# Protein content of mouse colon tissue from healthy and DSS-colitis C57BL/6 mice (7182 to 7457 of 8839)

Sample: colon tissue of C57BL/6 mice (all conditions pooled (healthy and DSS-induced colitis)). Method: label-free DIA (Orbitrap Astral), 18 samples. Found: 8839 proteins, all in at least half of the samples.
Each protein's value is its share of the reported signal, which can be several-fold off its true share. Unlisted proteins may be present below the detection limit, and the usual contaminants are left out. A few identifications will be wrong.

| gene | protein name | abundance (ppm) |
| --- | --- | --- |
| Rnf170 | E3 ubiquitin-protein ligase RNF170 | 6.7 |
| Cd79b | B-cell antigen receptor complex-associated protein beta chain | 6.7 |
| Rrp8 | Ribosomal RNA-processing protein 8 | 6.7 |
| Cyld | Ubiquitin carboxyl-terminal hydrolase CYLD | 6.7 |
| Azi2 | 5-azacytidine-induced protein 2 | 6.7 |
| Nectin3 | Nectin-3 | 6.7 |
| Mindy2 | Ubiquitin carboxyl-terminal hydrolase MINDY-2 | 6.7 |
| Pask | PAS domain-containing serine/threonine-protein kinase | 6.7 |
| Ddx52 | Probable ATP-dependent RNA helicase DDX52 | 6.7 |
| Psd4 | PH and SEC7 domain-containing protein 4 | 6.7 |
| Septin3 | Neuronal-specific septin-3 | 6.7 |
| Gtf2h5 | General transcription factor IIH subunit 5 | 6.7 |
| Tle4 | Transducin-like enhancer protein 4 | 6.7 |
| Msrb2 | Methionine-R-sulfoxide reductase B2, mitochondrial | 6.7 |
| Ndrg4 | Protein NDRG4 | 6.7 |
| Taf8 | Transcription initiation factor TFIID subunit 8 | 6.7 |
| Smarcd1 | SWI/SNF-related matrix-associated actin-dependent regulator of chromatin subfamily D member 1 | 6.7 |
| Zcchc17 | Zinc finger CCHC domain-containing protein 17 | 6.7 |
| Vcpkmt | Protein N-lysine methyltransferase METTL21D | 6.7 |
| Gpn3 | GPN-loop GTPase 3 | 6.7 |
| Ccnd1 | G1/S-specific cyclin-D1 | 6.7 |
| Prc1 | Protein regulator of cytokinesis 1 | 6.7 |
| Cks2 | Cyclin-dependent kinases regulatory subunit 2 | 6.7 |
| Bicdl2 | BICD family-like cargo adapter 2 | 6.7 |
| Plekhm1 | Pleckstrin homology domain-containing family M member 1 | 6.7 |
| Itgax | Integrin alpha-X | 6.7 |
| Ltv1 | Protein LTV1 homolog | 6.6 |
| Prag1 | Inactive tyrosine-protein kinase PRAG1 | 6.6 |
| Rmnd5a | E3 ubiquitin-protein ligase RMND5A | 6.6 |
| Ccdc102a | Coiled-coil domain-containing protein 102A | 6.6 |
| Mecom | Histone-lysine N-methyltransferase MECOM | 6.6 |
| Trim34a | E3 ubiquitin-protein ligase TRIM34A | 6.6 |
| Helz | Probable helicase with zinc finger domain | 6.6 |
| Kat6a | Histone acetyltransferase KAT6A | 6.6 |
| Ift20 | Intraflagellar transport protein 20 homolog | 6.6 |
| Nde1 | Nuclear distribution protein nudE homolog 1 | 6.6 |
| Polr1e | DNA-directed RNA polymerase I subunit RPA49 | 6.6 |
| Orc1 | Origin recognition complex subunit 1 | 6.6 |
| Syt5 | Synaptotagmin-5 | 6.6 |
| Slc30a9 | Proton-coupled zinc antiporter SLC30A9, mitochondrial | 6.6 |
| Gemin8 | Gem-associated protein 8 | 6.6 |
| Fam83d | Protein FAM83D | 6.6 |
| Tk1 | Thymidine kinase, cytosolic | 6.6 |
| Scap | Sterol regulatory element-binding protein cleavage-activating protein | 6.6 |
| Sec14l2 | SEC14-like protein 2 | 6.6 |
| Mettl2 | tRNA N(3)-cytidine methyltransferase METTL2 | 6.6 |
| Sema4d | Semaphorin-4D | 6.6 |
| Chn2 | Beta-chimaerin | 6.6 |
| Psd3 | PH and SEC7 domain-containing protein 3 | 6.6 |
| Paip2 | Polyadenylate-binding protein-interacting protein 2 | 6.6 |
| Tlk1 | Serine/threonine-protein kinase tousled-like 1 | 6.6 |
| Cpn1 | Carboxypeptidase N catalytic chain | 6.6 |
| Crtc2 | CREB-regulated transcription coactivator 2 | 6.6 |
| Pag1 | Phosphoprotein associated with glycosphingolipid-enriched microdomains 1 | 6.6 |
| Mab21l4 | Protein mab-21-like 4 | 6.6 |
| Slamf7 | SLAM family member 7 | 6.6 |
| Ercc2 | General transcription and DNA repair factor IIH helicase subunit XPD | 6.6 |
| Sh3bgr | SH3 domain-binding glutamic acid-rich protein | 6.6 |
| Th | Tyrosine 3-monooxygenase | 6.5 |
| Abhd17b | Alpha/beta hydrolase domain-containing protein 17B | 6.5 |
| Otulin | Ubiquitin thioesterase otulin | 6.5 |
| Fam118b | Protein FAM118B | 6.5 |
| rp9 | Retinitis pigmentosa 9 protein homolog | 6.5 |
| Tgfbrap1 | Transforming growth factor-beta receptor-associated protein 1 | 6.5 |
| Tdp2 | Tyrosyl-DNA phosphodiesterase 2 | 6.5 |
| Clock | Circadian locomoter output cycles protein kaput | 6.5 |
| Smarcad1 | SWI/SNF-related matrix-associated actin-dependent regulator of chromatin subfamily A containing DEAD/H box 1 | 6.5 |
| Tnfrsf14 | Tumor necrosis factor receptor superfamily member 14 | 6.5 |
| Col27a1 | Collagen alpha-1(XXVII) chain | 6.5 |
| Fgd3 | FYVE, RhoGEF and PH domain-containing protein 3 | 6.5 |
| Gpcpd1 | Glycerophosphocholine phosphodiesterase GPCPD1 | 6.5 |
| Dgke | Diacylglycerol kinase epsilon | 6.5 |
| Synj2 | Synaptojanin-2 | 6.5 |
| Mkrn1 | E3 ubiquitin-protein ligase makorin-1 | 6.5 |
| Tmc5 | Transmembrane channel-like protein 5 | 6.5 |
| Nkrf | NF-kappa-B-repressing factor | 6.5 |
| Brat1 | Integrator complex assembly factor BRAT1 | 6.5 |
| Notch2 | Neurogenic locus notch homolog protein 2 | 6.5 |
| Reck | Reversion-inducing cysteine-rich protein with Kazal motifs | 6.5 |
| Thap12 | 52 kDa repressor of the inhibitor of the protein kinase | 6.5 |
| Tmem126b | Complex I assembly factor TMEM126B, mitochondrial | 6.5 |
| Svip | Small VCP/p97-interacting protein | 6.5 |
| Dis3l | DIS3-like exonuclease 1 | 6.5 |
| Bltp2 | Bridge-like lipid transfer protein family member 2 | 6.5 |
| Dusp28 | Dual specificity phosphatase 28 | 6.5 |
| Lama3 | Laminin subunit alpha-3 | 6.5 |
| Glce | D-glucuronyl C5-epimerase | 6.5 |
| Msl1 | Male-specific lethal 1 homolog | 6.5 |
| Q9CYI0 | Protein Njmu-R1 | 6.5 |
| Tubgcp4 | Gamma-tubulin complex component 4 | 6.5 |
| Q922M7 | Ashwin | 6.5 |
| Rnaseh1 | Ribonuclease H1 | 6.5 |
| Slit3 | Slit homolog 3 protein | 6.5 |
| Ano9 | Anoctamin-9 | 6.5 |
| Nhsl1 | NHS-like protein 1 | 6.5 |
| Tnfaip2 | Tumor necrosis factor alpha-induced protein 2 | 6.5 |
| Coro2b | Coronin-2B | 6.5 |
| Abca9 | ATP-binding cassette sub-family A member 9 | 6.4 |
| Pex12 | Peroxisome assembly protein 12 | 6.4 |
| Fpgs | Folylpolyglutamate synthase, mitochondrial | 6.4 |
| Foxf1 | Forkhead box protein F1 | 6.4 |
| Rtp4 | Receptor-transporting protein 4 | 6.4 |
| Lipt2 | Octanoyl-[acyl-carrier-protein]:protein N-octanoyltransferase LIPT2, mitochondrial | 6.4 |
| Cdc42ep4 | Cdc42 effector protein 4 | 6.4 |
| Tfeb | Transcription factor EB | 6.4 |
| Cpa1 | Carboxypeptidase A1 | 6.4 |
| Tma16 | Translation machinery-associated protein 16 | 6.4 |
| Morc2a | ATPase MORC2A | 6.4 |
| Zswim8 | Zinc finger SWIM domain-containing protein 8 | 6.4 |
| Neo1 | Neogenin | 6.4 |
| Ccl21b | C-C motif chemokine 21b | 6.4 |
| Mlph | Melanophilin | 6.4 |
| Ino80b | INO80 complex subunit B | 6.4 |
| Cuedc2 | CUE domain-containing protein 2 | 6.4 |
| Uimc1 | BRCA1-A complex subunit RAP80 | 6.4 |
| Fbxo42 | F-box only protein 42 | 6.4 |
| Arhgap15 | Rho GTPase-activating protein 15 | 6.4 |
| Phyhd1 | Phytanoyl-CoA dioxygenase domain-containing protein 1 | 6.4 |
| Smad5 | Mothers against decapentaplegic homolog 5 | 6.4 |
| Hebp1 | Heme-binding protein 1 | 6.4 |
| Icoslg | ICOS ligand | 6.4 |
| LRWD1 | Leucine-rich repeat and WD repeat-containing protein 1 | 6.4 |
| Lrrc25 | Leucine-rich repeat-containing protein 25 | 6.4 |
| Gtpbp3 | 5-taurinomethyluridine-[tRNA] synthase subunit GTPB3, mitochondrial | 6.4 |
| Appbp2 | Amyloid protein-binding protein 2 | 6.4 |
| Mtmr11 | Myotubularin-related protein 11 | 6.4 |
| Ncoa2 | Nuclear receptor coactivator 2 | 6.4 |
| Phf14 | PHD finger protein 14 | 6.4 |
| Ap4b1 | AP-4 complex subunit beta-1 | 6.4 |
| Cnnm3 | Metal transporter CNNM3 | 6.4 |
| Cdc37l1 | Hsp90 co-chaperone Cdc37-like 1 | 6.4 |
| Cadm4 | Cell adhesion molecule 4 | 6.4 |
| Rad18 | E3 ubiquitin-protein ligase RAD18 | 6.4 |
| Ell | RNA polymerase II elongation factor ELL | 6.3 |
| Slu7 | Pre-mRNA-splicing factor SLU7 | 6.3 |
| Stx1b | Syntaxin-1B | 6.3 |
| Ambra1 | Activating molecule in BECN1-regulated autophagy protein 1 | 6.3 |
| Svs6 | Seminal vesicle secretory protein 6 | 6.3 |
| Prom1 | Prominin-1 | 6.3 |
| Prex1 | Phosphatidylinositol 3,4,5-trisphosphate-dependent Rac exchanger 1 protein | 6.3 |
| St6galnac4 | Alpha-N-acetyl-neuraminyl-2,3-beta-galactosyl-1,3-N-acetyl-galactosaminide alpha-2,6-sialyltransferase | 6.3 |
| Vma12 | Vacuolar ATPase assembly protein VMA12 | 6.3 |
| Mknk1 | MAP kinase-interacting serine/threonine-protein kinase 1 | 6.3 |
| Polr1b | DNA-directed RNA polymerase I subunit RPA2 | 6.3 |
| Tmprss5 | Transmembrane protease serine 5 | 6.3 |
| Rgn | Regucalcin | 6.3 |
| Wdfy3 | WD repeat and FYVE domain-containing protein 3 | 6.3 |
| Fam76a | Protein FAM76A | 6.3 |
| Fam110c | Protein FAM110C | 6.3 |
| Rab15 | Ras-related protein Rab-15 | 6.3 |
| Abraxas1 | BRCA1-A complex subunit Abraxas 1 | 6.3 |
| B4galt4 | Beta-1,4-galactosyltransferase 4 | 6.3 |
| Emcn | Endomucin | 6.3 |
| Cwf19l2 | CWF19-like protein 2 | 6.3 |
| Shb | SH2 domain-containing adapter protein B | 6.3 |
| Slc15a1 | Solute carrier family 15 member 1 | 6.3 |
| Cacnb3 | Voltage-dependent L-type calcium channel subunit beta-3 | 6.3 |
| Bcl7a | B-cell CLL/lymphoma 7 protein family member A | 6.3 |
| Vill | Villin-like protein | 6.3 |
| Paxip1 | PAX-interacting protein 1 | 6.3 |
| DSCC1 | Sister chromatid cohesion protein DCC1 | 6.3 |
| Ccpg1 | Cell cycle progression protein 1 | 6.3 |
| Slc25a19 | Mitochondrial thiamine pyrophosphate carrier | 6.3 |
| Stbd1 | Starch-binding domain-containing protein 1 | 6.3 |
| Thsd7a | Thrombospondin type-1 domain-containing protein 7A | 6.3 |
| Nfrkb | Nuclear factor related to kappa-B-binding protein | 6.3 |
| Grpel2 | GrpE protein homolog 2, mitochondrial | 6.3 |
| Kxd1 | KxDL motif-containing protein 1 | 6.3 |
| Coq2 | 4-hydroxybenzoate polyprenyltransferase, mitochondrial | 6.3 |
| Kdm3a | Lysine-specific demethylase 3A | 6.2 |
| Yju2 | Splicing factor YJU2 | 6.2 |
| Csnk1g1 | Casein kinase I isoform gamma-1 | 6.2 |
| Sgk3 | Serine/threonine-protein kinase Sgk3 | 6.2 |
| Ddx31 | ATP-dependent DNA helicase DDX31 | 6.2 |
| Ccdc50 | Coiled-coil domain-containing protein 50 | 6.2 |
| Rpp14 | Ribonuclease P protein subunit p14 | 6.2 |
| Txndc16 | Thioredoxin domain-containing protein 16 | 6.2 |
| Ccdc88c | Protein Daple | 6.2 |
| Enpp3 | Ectonucleotide pyrophosphatase/phosphodiesterase family member 3 | 6.2 |
| Ilrun | Protein ILRUN | 6.2 |
| Aar2 | Protein AAR2 homolog | 6.2 |
| Card9 | Caspase recruitment domain-containing protein 9 | 6.2 |
| Tyw5 | tRNA wybutosine-synthesizing protein 5 | 6.2 |
| Elane | Neutrophil elastase | 6.2 |
| Ppm1l | Protein phosphatase 1L | 6.2 |
| Arhgef40 | Rho guanine nucleotide exchange factor 40 | 6.2 |
| Srgap1 | SLIT-ROBO Rho GTPase-activating protein 1 | 6.2 |
| Gga3 | ADP-ribosylation factor-binding protein GGA3 | 6.2 |
| Plpp6 | Polyisoprenoid diphosphate/phosphate phosphohydrolase PLPP6 | 6.2 |
| Fbxl22 | F-box and leucine-rich protein 22 | 6.2 |
| Dgcr8 | Microprocessor complex subunit DGCR8 | 6.2 |
| Ltbp1 | Latent-transforming growth factor beta-binding protein 1 | 6.2 |
| Pbx1 | Pre-B-cell leukemia transcription factor 1 | 6.2 |
| Wdr24 | GATOR2 complex protein WDR24 | 6.2 |
| Rab2b | Ras-related protein Rab-2B | 6.2 |
| Pigq | Phosphatidylinositol N-acetylglucosaminyltransferase subunit Q | 6.2 |
| Arhgap42 | Rho GTPase-activating protein 42 | 6.1 |
| Tmem129 | E3 ubiquitin-protein ligase TM129 | 6.1 |
| Msr1 | Macrophage scavenger receptor types I and II | 6.1 |
| Eif1ad | Probable RNA-binding protein EIF1AD | 6.1 |
| Gipc3 | PDZ domain-containing protein GIPC3 | 6.1 |
| Wdr90 | WD repeat-containing protein 90 | 6.1 |
| Cdan1 | Codanin-1 | 6.1 |
| Herc2 | E3 ubiquitin-protein ligase HERC2 | 6.1 |
| Trnau1ap | tRNA selenocysteine 1-associated protein 1 | 6.1 |
| Lrrk1 | Leucine-rich repeat serine/threonine-protein kinase 1 | 6.1 |
| Med21 | Mediator of RNA polymerase II transcription subunit 21 | 6.1 |
| Acot4 | Peroxisomal succinyl-coenzyme A thioesterase | 6.1 |
| Atp1a3 | Sodium/potassium-transporting ATPase subunit alpha-3 | 6.1 |
| Madd | MAP kinase-activating death domain protein | 6.1 |
| Entpd3 | Ectonucleoside triphosphate diphosphohydrolase 3 | 6.1 |
| Cdca7 | Cell division cycle-associated protein 7 | 6.1 |
| Arl6ip4 | ADP-ribosylation factor-like protein 6-interacting protein 4 | 6.1 |
| Dtnbp1 | Dysbindin | 6.1 |
| Ap5m1 | AP-5 complex subunit mu-1 | 6.1 |
| Naa80 | N-alpha-acetyltransferase 80 | 6.1 |
| Abcb11 | Bile salt export pump | 6.1 |
| Lrrc14 | Leucine-rich repeat-containing protein 14 | 6.1 |
| Aplf | Aprataxin and PNK-like factor | 6.1 |
| Twsg1 | Twisted gastrulation protein homolog 1 | 6.1 |
| Yeats4 | YEATS domain-containing protein 4 | 6.1 |
| Negr1 | Neuronal growth regulator 1 | 6.1 |
| Fbxo2 | F-box only protein 2 | 6.1 |
| Castor2 | Cytosolic arginine sensor for mTORC1 subunit 2 | 6.1 |
| Men1 | Menin | 6.1 |
| Asnsd1 | Asparagine synthetase domain-containing protein 1 | 6.1 |
| Fkbpl | FK506-binding protein-like | 6.1 |
| Zmym3 | Zinc finger MYM-type protein 3 | 6.1 |
| Cry2 | Cryptochrome-2 | 6.1 |
| Mpdz | Multiple PDZ domain protein | 6.1 |
| Kcnip4 | Kv channel-interacting protein 4 | 6.1 |
| Kri1 | Protein KRI1 homolog | 6.1 |
| Mep1a | Meprin A subunit alpha | 6.1 |
| Zftraf1 | Zinc finger TRAF-type-containing protein 1 | 6.1 |
| Igfbp5 | Insulin-like growth factor-binding protein 5 | 6.1 |
| Irf8 | Interferon regulatory factor 8 | 6 |
| Q9CWU4 | UPF0690 protein C1orf52 homolog | 6 |
| Ino80 | Chromatin-remodeling ATPase INO80 | 6 |
| Lbh | Protein LBH | 6 |
| Atp5mc2/Atp5mc3/Atp5mc1 | ATP synthase F(0) complex subunit C2, mitochondrial | 6 |
| Arid4b | AT-rich interactive domain-containing protein 4B | 6 |
| Hira | Protein HIRA | 6 |
| Fbh1 | F-box DNA helicase 1 | 6 |
| Kdm5a | Lysine-specific demethylase 5A | 6 |
| Chic2 | Cysteine-rich hydrophobic domain-containing protein 2 | 6 |
| Taf5l | TAF5-like RNA polymerase II p300/CBP-associated factor-associated factor 65 kDa subunit 5L | 6 |
| Smc6 | Structural maintenance of chromosomes protein 6 | 6 |
| Slc38a2 | Sodium-coupled neutral amino acid symporter 2 | 6 |
| Cav3 | Caveolin-3 | 6 |
| Hps1 | BLOC-3 complex member HPS1 | 6 |
| Polr3c | DNA-directed RNA polymerase III subunit RPC3 | 6 |
| Pirb | Paired immunoglobulin-like receptor B | 6 |
| Gtpbp10 | GTP-binding protein 10 | 6 |
| Rgmb | Repulsive guidance molecule B | 6 |
| Anapc15 | Anaphase-promoting complex subunit 15 | 6 |
| Zmym2 | Zinc finger MYM-type protein 2 | 6 |
| Rere | Arginine-glutamic acid dipeptide repeats protein | 6 |
| Gdap1 | Ganglioside-induced differentiation-associated protein 1 | 6 |
| Bmi1 | Polycomb complex protein BMI-1 | 6 |
| Polr3k | DNA-directed RNA polymerase III subunit RPC10 | 6 |
| Ubr3 | E3 ubiquitin-protein ligase UBR3 | 6 |
| Tp53bp2 | Apoptosis-stimulating of p53 protein 2 | 6 |
| Ncaph2 | Condensin-2 complex subunit H2 | 6 |
| Srebf2 | Sterol regulatory element-binding protein 2 | 6 |
| Phf23 | PHD finger protein 23 | 6 |
| Plcl1 | Inactive phospholipase C-like protein 1 | 6 |
| Cyp4v2 | Cytochrome P450 4V2 | 6 |
| Sv2a | Synaptic vesicle glycoprotein 2A | 5.9 |
| Ttc7b | Tetratricopeptide repeat protein 7B | 5.9 |
| Epha4 | Ephrin type-A receptor 4 | 5.9 |
| Prkd3 | Serine/threonine-protein kinase D3 | 5.9 |
| Alg13 | UDP-N-acetylglucosamine transferase subunit ALG13 | 5.9 |
| Epsti1 | Epithelial-stromal interaction protein 1 | 5.9 |
| Kctd1 | BTB/POZ domain-containing protein KCTD1 | 5.9 |
| Wrap53 | Telomerase Cajal body protein 1 | 5.9 |
| Fundc1 | FUN14 domain-containing protein 1 | 5.9 |